**Polar metabolites in serum of mice bearing orthotopic pancreatic tumours**

C57BL/6J mice had pancreatic ductal adenocarcinoma cells implanted into the pancreas and were left without antibiotic treatment. After three weeks, their serum was extracted with cold methanol and its polar metabolites were profiled by HILIC liquid chromatography–mass spectrometry. These animals are the untreated reference for a study of how gut microbes, through metabolites such as trimethylamine N-oxide, influence anti-tumour immunity.

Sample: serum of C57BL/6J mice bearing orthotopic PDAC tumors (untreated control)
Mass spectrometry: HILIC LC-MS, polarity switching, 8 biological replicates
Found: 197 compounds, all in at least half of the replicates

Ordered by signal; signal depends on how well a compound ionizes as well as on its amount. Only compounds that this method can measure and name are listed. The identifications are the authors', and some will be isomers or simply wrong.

Rank	Compound
1	Glutamine
2	Lactic acid
3	Creatine
4	Betaine
5	Acetylcarnitine
6	Glutamic acid
7	Taurine
8	Carnitine
9	Tryptophan
10	Proline
11	Palmitic acid
12	Oleic acid
13	Linoleic acid
14	Citrulline
15	Arginine
16	Leucine
17	Threonine
18	Histidine
19	Valine
20	Phenylalanine
21	Creatinine
22	Lysine
23	Pipecolic acid
24	Choline
25	3-Hydroxybutyric acid
26	Adenosine
27	Dimethylglycine
28	Ascorbic acid
29	Isoleucine
30	Tyrosine
31	Uric acid
32	Alanine
33	Citric acid
34	16-Hydroxyhexadecanoic acid
35	1-Methylhistidine
36	Hypoxanthine
37	Indoxyl sulfate
38	Ornithine
39	Myristic acid
40	4-Hydroxyproline
41	Docosahexaenoic acid
42	Pyruvic acid
43	Glucose or Galactose
44	Trimethylamine N-oxide
45	3-Ureidopropionic acid
46	Malic acid
47	Ergothioneine
48	Pyroglutamic acid
49	Trigonelline
50	Adenine
51	4-Hydroxybutyric acid
52	Xanthine
53	Nicotinamide
54	Arachidonic acid
55	N-Acetylornithine
56	LPA 18:1
57	Serine
58	1,5-Anhydrosorbitol
59	Succinic acid
60	CAR 3:0
61	SDMA
62	Pseudouridine
63	Pantothenic acid
64	Inosine
65	5-Hydroxyindoleacetic acid
66	Kynurenine
67	Allantoin
68	Uracil
69	Cystine
70	Aspartic acid
71	Gluconic acid
72	Guanidoacetic acid
73	Cytidine
74	N6,N6,N6-Trimethyllysine
75	SM 34:1;O2
76	Uridine
77	Oleamide
78	Thymine
79	Glucosamine
80	Glycine
81	Indole-3-pyruvic acid
82	cis-Aconitic acid
83	6-Methylquinoline
84	Ribonolactone
85	5,5-Dimethylhydantoin
86	11,12-EET
87	Aminoadipic acid
88	Hippuric acid
89	D-2-Hydroxyglutaric acid
90	Stachydrine
91	Ribose 5-phosphate
92	2-Oxoglutaric acid
93	Glycerol 3-phosphate
94	2-Oxindole
95	Eicosapentaenoic acid
96	4-Hydroxybenzaldehyde
97	Docosapentaenoic acid
98	3-Furoic acid
99	Methionine sulfoxide
100	Indole-3-lactic acid
101	Ascorbic acid 2-sulfate
102	Methionine
103	N6-Acetyllysine
104	Glutathione disulfide
105	FA 20:3
106	4-Hydroxyphenyllactic acid
107	N-Acetylaspartic acid
108	3,3-Dimethylglutaric acid
109	Lauric acid
110	Skatole
111	Asparagine
112	Methyl indole-3-acetate
113	CAR 16:0
114	Carnosine
115	Methylimidazoleacetic acid
116	Nicotinamide N-oxide
117	1-Methylhistamine
118	Pentadecanoic acid
119	CAR 6:0
120	Fructose
121	7-Methylguanine
122	Coumarin
123	Orotic acid
124	S1P
125	Glucuronic acid
126	GABA
127	Adrenic acid
128	N-Acetylalanine
129	myo-Inositol
130	Mannitol
131	Sphingosine
132	AMP
133	N-Acetylphenylalanine
134	Guanine
135	N-Acetyltryptophan
136	Diaminopimelic acid
137	3-Hydroxyanthranilic acid
138	N-Acetylglutamic acid
139	Thiamine
140	1-Methylnicotinamide
141	16-HETE
142	Cholic acid
143	Guanosine
144	3-Methylphenylacetic acid
145	Argininosuccinic acid
146	N-Acetylneuraminic acid
147	Xanthosine
148	Cinnamic acid
149	Glucose 6-phosphate
150	Crotonic acid
151	2-Hydroxy-3-methylbutyric acid
152	Stearidonic acid
153	N-Acetylasparagine
154	Quinolinic acid
155	S-Sulfocysteine
156	N-Glycolylneuraminic acid
157	Deoxyuridine
158	2,4-Dihydroxybenzoic acid
159	Glyceraldehyde 3-phosphate
160	2-Phenylglycine
161	S-Adenosylmethionine
162	Indoleacrylic acid
163	Glutathione
164	GMP
165	gamma-Glutamylglutamic acid
166	Glyceric acid
167	Malonic acid
168	N-Acetylmethionine
169	2-Aminooctanoic acid
170	Histamine
171	Orotidine
172	Thymidine
173	Phosphoenolpyruvic acid
174	Isoquinoline
175	Tropine
176	Anserine
177	Isovalerylglycine
178	S-Adenosylhomocysteine
179	Glucaric acid
180	Deoxycytidine
181	p-Cresol
182	Glycylleucine
183	Hypotaurine
184	Cystathionine
185	UMP
186	N-Acetyltyrosine
187	Phenylacetylglycine
188	Tetradecanedioic acid
189	Phenyllactic acid
190	Sedoheptulose 7-phosphate
191	3-Phosphoglyceric acid
192	Mevalonic acid
193	3-Coumaric acid
194	Sucrose
195	IMP
196	Ferulic acid
197	Quinic acid

Glutamine, lactate and creatine lead the list, followed by betaine, acetylcarnitine, glutamate, taurine and carnitine, which is the usual make-up of rodent serum polar extracts. Free fatty acids such as palmitate, oleate and linoleate also rank high. Microbe-derived compounds, including indoxyl sulfate, trimethylamine N-oxide and hippuric acid, are detected in these untreated animals.